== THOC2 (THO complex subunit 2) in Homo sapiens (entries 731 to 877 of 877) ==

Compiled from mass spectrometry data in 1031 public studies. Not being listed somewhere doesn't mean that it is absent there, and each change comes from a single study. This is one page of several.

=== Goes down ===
RUNX1 depletion vs control [RNA-crosslinked protein interphase (OOPS) from human KU812 cells]: 1.5× (n=3)
day 15 of differentiation vs day 0, wild type [human LUHMES cells differentiated towards neurons in culture]: 1.7× (n=3)
CL1-5 cell line vs CL1-0 cell line [membrane proteins from human lung adenocarcinoma cell lines]: quantified only in CL1-0 (n=3)
doxycycline-induced expanded PABPN1 (Ala16) vs vehicle [soluble nuclear fraction of human MB135 myoblasts with inducible PABPN1 Ala16]: 1.5× (n=3)
palbociclib (7 days) vs DMSO, in serum-containing medium [human MDA-MB-231 breast cancer cells]: 1.7× (n=2)
palbociclib (7 days) vs DMSO, serum-free medium for the last 24 h [human MDA-MB-231 breast cancer cells]: 1.7× (n=3)
PMA vs untreated [human MO3.13 oligodendroglial cell line]: 1.7× (n=3)
day 10 vs day 1 of differentiation, with IGF1 [primary human myotubes differentiated in culture from skeletal muscle myoblasts in serum-free medium]: 1.7× (n=4)
wheldone (1 µM, 24 h) vs DMSO [human OV231 ovarian cancer cells]: 1.7× (n=3)
wheldone (1 µM, 24 h) vs DMSO [human OVCAR3 ovarian cancer cells]: 1.6× (n=3)
IL-1β priming vs unprimed [conditioned medium of placenta-derived mesenchymal stromal cells from human donors]: 1.8× (n=3)
day 8 vs day 0 of neuronal induction, 2D culture [human ReNcell neural stem cells differentiated into neurons]: 1.5× (n=2)
day 18 vs day 0 of neuronal induction, 2D culture [human ReNcell neural stem cells differentiated into neurons]: 2× (n=2)
10 µM TBBPA vs DMSO (4 days) [in vitro differentiated human SGBS adipocytes]: 1.8× (n=4)
aging vs control [human WI-38 fibroblast cells]: 1.9×

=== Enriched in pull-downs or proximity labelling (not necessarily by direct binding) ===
BirA*-TLK2 pull-down vs BirA* alone [streptavidin pull-downs of biotinylated proteins from human AD-293 cells transiently expressing BirA* fusions, grown with biotin]: 3.7× (n=9)
45S rRNA FISH+ labeling vs control [streptavidin pull-downs of biotinylated proteins from fixed human cultured cells]: quantified only in 45S rRNA FISH+ (n=3)
guanidine-extracted ECM-enriched fraction vs tissue lysis buffer soluble fraction [engineered vascular tissues (fibrin-based 3D hydrogels) from primary human aortic smooth muscle cells, deglycosylated]: 9.5× (n=7)
BirA*-ALKBH5 pull-down vs BirA* alone [streptavidin BioID pull-downs from human HEK293 T-REx Flp-In cells]: 2.6× (n=3)
ADAR1 p110 wild-type bait vs GFP control bait, no interferon [tagged-bait pull-downs from human Flp-In T-REx 293 cells]: 15× (n=3)
ADAR1 p150 wild-type bait vs GFP control bait, no interferon [tagged-bait pull-downs from human Flp-In T-REx 293 cells]: 10× (n=2)
ADAR1 p150 EAA mutant bait vs GFP control bait, no interferon [tagged-bait pull-downs from human Flp-In T-REx 293 cells]: 2.8× (n=3)
RNA4.9 sense probe vs antisense probe [lncRNA RAP-MS pull-downs from human foreskin fibroblasts lytically infected with HCMV Toledo]: quantified only in RNA4.9 sense (n=2)
anti-FLAG (FLAG-TCF7L1) pull-down vs IgG control [chromatin immunoprecipitates from doxycycline-induced human H9-TCF7L1 embryonic stem cells]: 5.5× (n=3)
UTP4-GFP pull-down vs control [anti-GFP pull-downs from human HCT116 cells]: 2.7× (n=3)
full-length RNPS1-TurboID vs NLS-TurboID control [streptavidin pull-downs of biotinylated proteins from human HEK293 Flp-In T-REx cells expressing FLAG-TurboID constructs]: 6.7× (n=4)
RNPS1 C-terminal deletion-TurboID vs NLS-TurboID control [streptavidin pull-downs of biotinylated proteins from human HEK293 Flp-In T-REx cells expressing FLAG-TurboID constructs]: 4.1× (n=4)
RNPS1 RRM-TurboID vs NLS-TurboID control [streptavidin pull-downs of biotinylated proteins from human HEK293 Flp-In T-REx cells expressing FLAG-TurboID constructs]: 2.8× (n=4)
full-length RNPS1-UltraID vs NLS-UltraID control [streptavidin pull-downs of biotinylated proteins from human HEK293 Flp-In T-REx cells expressing Myc-UltraID constructs]: 13× (n=4)
full-length MAGOH pull-down vs anti-FLAG control [anti-FLAG pull-downs from human HEK-293 cells]: quantified only in MAGOH full length (n=3)
CPOX-HA pull-down vs mock [anti-HA pull-downs from human HEK293 cells]: 2.8× (n=4)
BmTyr with Cu labeling vs untransfected [human HEK293T cells, nucleus proximity-labeling samples]: 3.8× (n=3)
ZBTB11-GFP pull-down vs GFP alone [anti-GFP chromatin pull-downs from human HEK293T cells with doxycycline-induced GFP-tagged protein]: quantified only in ZBTB11-GFP (n=2)
ZBTB7A-GFP pull-down vs GFP alone [anti-GFP chromatin pull-downs from human HEK293T cells with doxycycline-induced GFP-tagged protein]: quantified only in ZBTB7A-GFP (n=2)
APEX2-SEC13 vs APEX2 alone, in parental cells [human 293T cells expressing APEX2 alone or APEX2-tagged ER exit site components]: 2.3× (n=4)
TurboID-FOXD1 pull-down vs TurboID alone [streptavidin pull-downs from human 293T cells expressing TurboID]: 5.2× (n=3)
MCP-MLLx3-HSF1 pull-down vs unfused MCP pull-down [anti-FLAG pull-downs from human HEK293T cells expressing dCas9 and a CXCR4-targeting gRNA]: quantified only in MLLx3-HSF1 (n=4)
MCP-BEL1-VP16x2 pull-down vs unfused MCP pull-down [anti-FLAG pull-downs from human HEK293T cells expressing dCas9 and a CXCR4-targeting gRNA]: quantified only in BEL1-VP16x2 (n=4)
MCP-VP16x2-BEL1 pull-down vs unfused MCP pull-down [anti-FLAG pull-downs from human HEK293T cells expressing dCas9 and a CXCR4-targeting gRNA]: quantified only in VP16x2-BEL1 (n=4)
MCP-VIRF2-ICP4-11-MLLx3 pull-down vs unfused MCP pull-down [anti-FLAG pull-downs from human HEK293T cells expressing dCas9 and a CXCR4-targeting gRNA]: quantified only in VIRF2-ICP4-MLLx3 (n=4)
Flag-YTHDC1 pull-down vs empty vector pull-down [anti-FLAG pull-downs from human HEK293T cells]: 5.9× (n=3)
NS1 T585E-GFP pull-down vs GFP alone [anti-GFP pull-downs from human Hep3B hepatocellular carcinoma cells]: 9.1× (n=4)
PRPF6 pull-down vs no-antibody control [immunoprecipitates from iPSC-derived human neural stem cells (day 15)]: quantified only in PRPF6 IP (n=4)
EV RNA-tagged pull-down vs control, 3 h co-incubation [RNA-binding protein pull-downs from human Jurkat T cells co-incubated with EVs from RBE cells]: 4.1× (n=3)
EV RNA-tagged pull-down vs control, 5 h co-incubation [RNA-binding protein pull-downs from human Jurkat T cells co-incubated with EVs from RBE cells]: 4.2× (n=3)
NDP52 IP vs control IP, both irradiated [human Group 3 medulloblastoma cells]: 3.6× (n=3)
IRF9-TurboID vs TurboID-GFP, both with IFN-α2 for 120 min [streptavidin pull-downs of biotinylated proteins from human MRC-5/hTERT lung fibroblasts expressing TurboID fusions]: 6.4× (n=3)
HSP27 immunoprecipitation vs beads-only control [anti-HSP27 immunoprecipitations from human PC-3 prostate cancer cells]: 2.4× (n=3)
Flag-VHL pull-down vs control pull-down [anti-FLAG pull-downs from human RCC4 cells]: quantified only in Flag-VHL (n=3)
CDK11 pull-down vs rabbit IgG, DMSO-treated cells [pull-downs from nuclear and chromatin lysates of human THP-1 cells]: 30× (n=3)
CDK11 pull-down vs rabbit IgG, OTS964-treated cells [pull-downs from nuclear and chromatin lysates of human THP-1 cells]: 27× (n=3)
HA-RPB3 pull-down vs untagged control pull-down [anti-HA pull-downs of the chromatin fraction from human U2OS SPT6-AID cells]: quantified only in HA-RPB3 control (n=3)
YFP-PML pull-down vs wild-type control pull-down, both untreated [anti-GFP nanobody pull-downs from nuclear extracts of human U2OS cells]: 4.7× (n=4)
YFP-PML pull-down vs wild-type control pull-down, both treated with 1 uM arsenic for 2 h [anti-GFP nanobody pull-downs from nuclear extracts of human U2OS cells]: 5× (n=4)
TurboID-RPA2 dark vs TurboID-mCherry-Cry2 control [streptavidin pull-downs of biotinylated proteins from human U-2 OS cells expressing TurboID-RPA2-mCherry-Cry2 vs streptavidin pull-downs of biotinylated proteins from human U-2 OS cells expressing TurboID-mCherry-Cry2]: 2.1× (n=6, technical repeats)
TurboID-TAp53β pull-down vs TurboID alone [streptavidin pull-downs from human U2OS Flp-In T-REx cells expressing TurboID fusions, induced with tetracycline for 24 h]: 3× (n=3)
MCL1 pull-down vs control IgG, in control siRNA cells [immunoprecipitates from human U2OS cells]: 14× (n=3)
SUMO2/3 pull-down vs IgG control pull-down, vehicle-treated [RIME chromatin pull-downs from human VCaP cells]: 16× (n=3)

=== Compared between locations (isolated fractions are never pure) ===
embryonal carcinoma cells vs foreskin fibroblasts [Homo sapiens]: 3.9× higher (n=3)
blood outgrowth endothelial cells vs umbilical vein endothelial cells, both untreated [Homo sapiens]: 1.8× lower (n=3)
CAF secretome vs colorectal cancer cell secretome [Homo sapiens culture medium]: 1.4× lower (n=9)
cancer-associated fibroblasts vs cancer cell lines [Homo sapiens]: 2× lower (n=3)
nucleus vs cytosol, resting cells [Homo sapiens CD4+ T cells]: 11× higher (n=3)
isolated cerebral vessels vs bulk cortical tissue [cortical brain tissue of healthy adult humans]: 8× higher (n=4)
nucleus vs cytoplasm in mock-infected cells [Homo sapiens cultured cells]: 28× higher (n=4)
supermeres vs extracellular vesicle pellet, 2D culture [conditioned medium of human DiFi colorectal cancer cells]: 6.7× lower (n=3)
supermeres vs extracellular vesicle pellet, 3D culture [conditioned medium of human DiFi colorectal cancer cells]: quantified only in EV pellet 3D (n=3)
embryonic stem cells vs foreskin fibroblasts [Homo sapiens]: 1.9× higher (n=3)
fibroblasts vs iPSCs [Homo sapiens]: 1.6× lower (n=3)
foreskin fibroblasts vs H9 embryonic stem cells [Homo sapiens]: 1.5× lower (n=3)
foreskin fibroblasts vs HS980 embryonic stem cells [Homo sapiens]: 1.8× lower (n=3)
nuclear vs cytoplasmic fraction, mock-infected [Homo sapiens foreskin fibroblasts]: 62× higher (n=3)
nuclear fraction vs cytoplasmic fraction [Homo sapiens HEK293F cells]: 10× higher (n=4)
microsomes vs cell lysate [human HEK293T cells expressing cleavable epitope-tagged SEC61b]: 1.4× higher (n=3)
HepG2 cells vs PH5CH hepatocytes [Homo sapiens]: 1.6× higher (n=3)
HT-29 cells vs iPSCs [Homo sapiens]: 1.4× higher (n=3)
Huh-7 Lunet hepatoma cells vs HEK293 cells [Homo sapiens]: 1.7× lower (n=4)
HUVECs vs iPSCs [Homo sapiens]: 5.9× lower (n=3)
100,000 g pellet vs 10,000 g pellet [extracellular vesicles from conditioned medium of human Jurkat cells]: 1.6× higher (n=3)
KURAMOCHI vs NIHOVCAR3 cells [Homo sapiens]: 2.1× lower (n=6)
KURAMOCHI vs CAOV3 cells [Homo sapiens]: 2× lower (n=6)
liver sinusoidal endothelial cells vs hepatocytes [Homo sapiens]: 6.3× higher (n=3)
low-density vs normal-density neutrophils, both from G-CSF-treated donors [Homo sapiens]: 2× higher (n=6)
MoVes vs small EVs [extracellular vesicles from human MDA-MB-231 breast cancer cells]: 3.8× lower (n=3)
nucleus vs whole cell input [human neural stem cells]: 4.1× higher (n=4)
nucleus vs cytosol [human neural stem cells]: 3.5× higher (n=4)
type II vs type I fibers, before training [Homo sapiens skeletal muscle]: 1.7× higher (n=12)
type II vs type I fibers, before training [Homo sapiens skeletal muscle]: 1.9× higher (n=12)
whole adipose tissue vs stromal vascular fraction [Homo sapiens]: 3× lower (n=7)

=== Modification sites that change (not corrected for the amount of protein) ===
K1099 acetylation (Q8NI27): HDAC3 knockout with catalytically inactive HDAC3 vs wild type [human HAP1 cells]: 1.4× higher (n=3)
K1384 acetylation (Q8NI27): KANSL2 knockout vs wild type [human JJN3 multiple myeloma cells]: 1.4× lower (n=4)
K1392 acetylation (Q8NI27): MS-275 (3 µM, 24 h) vs untreated [human HAP1 cells]: 1.4× higher (n=3)
K1546 acetylation (Q8NI27): HDAC3 knockout with catalytically inactive HDAC3 vs wild type [human HAP1 cells]: 1.5× lower (n=3)
S1212 phosphorylation (Q8NI27): vvDD-IL2 vaccinia virus infection vs mock [human PANC-1 pancreatic carcinoma cells]: 1.4× higher (n=4)
S1246 phosphorylation (Q8NI27): vvDD-IL2 vaccinia virus infection vs mock [human PANC-1 pancreatic carcinoma cells]: 1.4× higher (n=4)
S1254 phosphorylation (Q8NI27): vvDD-IL2 vaccinia virus infection vs mock [human PANC-1 pancreatic carcinoma cells]: 4.1× higher (n=4)
S1258 phosphorylation (Q8NI27): vvDD-IL2 vaccinia virus infection vs mock [human PANC-1 pancreatic carcinoma cells]: 4.1× higher (n=4)
S1262 phosphorylation (Q8NI27): vvDD-IL2 vaccinia virus infection vs mock [human PANC-1 pancreatic carcinoma cells]: 1.7× higher (n=4)
S1364 phosphorylation (Q8NI27): MRTX1257 (24 h) vs DMSO [human MIA PaCa-2 pancreatic cancer cells]: 1.8× higher (n=4)
S1393 phosphorylation (Q8NI27): 30 min anti-IgM stimulation vs unstimulated, both with DMSO solvent [human BL-2 Burkitt lymphoma cells]: 1.4× higher (n=2)
S1393 phosphorylation (Q8NI27): 10% serum (10 min) vs untreated [human cardiac myocytes (HCM) in culture]: 2× higher (n=4)
S1393 phosphorylation (Q8NI27): activation for 15 min vs unstimulated [human Jurkat T cells]: 1.8× higher (n=3)
S1393 phosphorylation (Q8NI27): activation for 6 h vs unstimulated [human Jurkat T cells]: 1.6× higher (n=3)
S1393 phosphorylation (Q8NI27): FGF4 (1 h) vs untreated [human MCF-7 breast cancer cells]: 1.8× higher (n=3)
S1393 phosphorylation (Q8NI27): MRTX1257 (24 h) vs DMSO [human MIA PaCa-2 pancreatic cancer cells]: 1.5× lower (n=4)
S1393 phosphorylation (Q8NI27): USP7 inhibitor (2 h) vs untreated [human retinal pigment epithelial cells]: 1.5× higher (n=3)
S1393 phosphorylation (Q8NI27): USP7 inhibitor (4 h) vs untreated [human retinal pigment epithelial cells]: 1.5× higher (n=2)
S1393 phosphorylation (Q8NI27): DYRK1A(WT)-SFB overexpression vs parental [human RPE-1 retinal pigment epithelial cells]: 1.6× higher (n=4)
S1393 phosphorylation (Q8NI27): kinase-dead DYRK1A(K188R)-SFB vs wild-type DYRK1A-SFB overexpression [human RPE-1 retinal pigment epithelial cells]: 1.7× lower (n=4)
S1393 phosphorylation (Q8NI27): SCF (30 min) vs untreated [human skin-derived mast cells cultured from skin]: 3.3× higher (n=3)
S1393 phosphorylation (Q8NI27): SCF (30 min) vs untreated [human skin-derived mast cells cultured from foreskin tissue]: 3.3× higher (n=3)
S1393 phosphorylation (Q8NI27): 4 days vs 0 min of differentiation [human pluripotent stem cells differentiating into cerebral organoids]: 1.7× lower (n=4)
S1393 phosphorylation (Q8NI27): LB-100 (4 µM, 12 h) vs untreated [human SW-480 colorectal adenocarcinoma cells]: 1.8× lower (n=4)
S1393 phosphorylation (Q8NI27): MRTX1257 (24 h) vs DMSO [human SW837 colorectal cancer cells]: 1.3× lower (n=4)
S1393 phosphorylation (Q8NI27): lipid-tethered Siglec-9 glycopolypeptide vs vehicle, both with LPS for 5 min [CMAS knockout THP-1 macrophages stimulated with LPS]: 1.8× higher (n=3)
S1417 phosphorylation (Q8NI27): CT45 siRNA vs control siRNA, carboplatin [human 59M ovarian cancer cells]: 1.9× lower (n=4)
S1417 phosphorylation (Q8NI27): activation for 6 h vs unstimulated [human Jurkat T cells]: 2.2× lower (n=3)
S1417 phosphorylation (Q8NI27): pancreatic tumor vs non-tumor tissue [human pancreatic tissue]: 2.4× higher (n=15)
S1417 phosphorylation (Q8NI27): 2 µM rosiglitazone vs solvent control [differentiated human SGBS adipocytes at day 12]: 1.5× higher (n=4)
S1417 phosphorylation (Q8NI27): differentiated adipocytes (solvent) vs preadipocytes [differentiated human SGBS adipocytes at day 12 vs human SGBS preadipocytes]: 2.1× higher (n=4)
S1514 phosphorylation (Q8NI27): vvDD-IL2 vaccinia virus infection vs mock [human PANC-1 pancreatic carcinoma cells]: 1.3× higher (n=4)
S1516 phosphorylation (Q8NI27): activation for 18 h vs unstimulated [human Jurkat T cells]: 1.6× lower (n=3)
S1516 phosphorylation (Q8NI27): 2 µM rosiglitazone vs solvent control [differentiated human SGBS adipocytes at day 12]: 4.8× lower (n=4)
S1516 phosphorylation (Q8NI27): differentiated adipocytes (solvent) vs preadipocytes [differentiated human SGBS adipocytes at day 12 vs human SGBS preadipocytes]: 4.7× higher (n=4)
S1520 phosphorylation (Q8NI27): vvDD-IL2 vaccinia virus infection vs mock [human PANC-1 pancreatic carcinoma cells]: 1.4× higher (n=4)
S1577 phosphorylation (Q8NI27): vvDD-IL2 vaccinia virus infection vs mock [human PANC-1 pancreatic carcinoma cells]: 1.3× higher (n=4)
T1285 phosphorylation (Q8NI27): rapamycin vs DMSO, both with anti-IgM [human BL-2 Burkitt lymphoma cells]: 1.6× higher (n=2)
T1285 phosphorylation (Q8NI27): DYRK1B-SFB overexpression (doxycycline, 36 h) vs DYRK1B control line [human RPE1 epithelial cells]: 2.1× lower (n=2)
T1285 and/or T1289 phosphorylation (Q8NI27): USP7 inhibitor (2 h) vs untreated [human retinal pigment epithelial cells]: 1.4× higher (n=3)
T1285 and/or T1289 phosphorylation (Q8NI27): USP7 inhibitor (4 h) vs untreated [human retinal pigment epithelial cells]: 1.8× higher (n=2)
T1288 phosphorylation (Q8NI27): CT45 siRNA vs control siRNA, carboplatin [human 59M ovarian cancer cells]: quantified only in siCT45 carboplatin (n=4)
T1288 phosphorylation (Q8NI27): HBSS starvation (1 h) vs fed DMEM [human A549 cells]: 3.2× lower (n=6)
T1289 phosphorylation (Q8NI27): CT45 siRNA vs control siRNA, carboplatin [human 59M ovarian cancer cells]: quantified only in siCtrl carboplatin (n=4)
T1289 phosphorylation (Q8NI27): MRTX1257 (24 h) vs DMSO [human NCI-H358 lung cancer cells]: 1.4× lower (n=4)
T1289 phosphorylation (Q8NI27): MRTX1257 (24 h) vs DMSO [human MIA PaCa-2 pancreatic cancer cells]: 1.3× lower (n=4)
T1289 phosphorylation (Q8NI27): cisplatin for 24 h vs untreated, V5 control cells [human OVCAR5 ovarian cancer cells]: 2.3× higher (n=4)
T1289 phosphorylation (Q8NI27): 8 days vs 0 min of differentiation [human pluripotent stem cells differentiating into cerebral organoids]: 1.6× higher (n=4)
T1385 phosphorylation (Q8NI27): USP7 inhibitor (2 h) vs untreated [human retinal pigment epithelial cells]: 1.5× higher (n=3)
T1385 phosphorylation (Q8NI27): USP7 inhibitor (4 h) vs untreated [human retinal pigment epithelial cells]: 1.6× higher (n=2)
T1385 phosphorylation (Q8NI27): okadaic acid vs untreated [human retinal pigment epithelial cells]: 1.4× higher (n=3)
T1385 and/or S1393 phosphorylation (Q8NI27): cisplatin for 24 h vs untreated, V5 control cells [human OVCAR5 ovarian cancer cells]: quantified only in V5 cisplatin 24h (n=4)
T1443 phosphorylation (Q8NI27): 30 min anti-IgM stimulation vs unstimulated, both with DMSO solvent [human BL-2 Burkitt lymphoma cells]: 1.6× lower (n=2)
T1443 phosphorylation (Q8NI27): MRTX1257 (24 h) vs DMSO [human MIA PaCa-2 pancreatic cancer cells]: 1.5× lower (n=4)
T1443 phosphorylation (Q8NI27): vvDD-IL2 vaccinia virus infection vs mock [human PANC-1 pancreatic carcinoma cells]: 1.3× lower (n=4)
T1443 phosphorylation (Q8NI27): DYRK1A(WT)-SFB overexpression vs parental [human RPE-1 retinal pigment epithelial cells]: 1.6× lower (n=4)
T1443 phosphorylation (Q8NI27): kinase-dead DYRK1A(K188R)-SFB vs wild-type DYRK1A-SFB overexpression [human RPE-1 retinal pigment epithelial cells]: 1.6× higher (n=4)
T1443 phosphorylation (Q8NI27): LB-100 (4 µM, 12 h) vs untreated [human SW-480 colorectal adenocarcinoma cells]: 1.9× higher (n=4)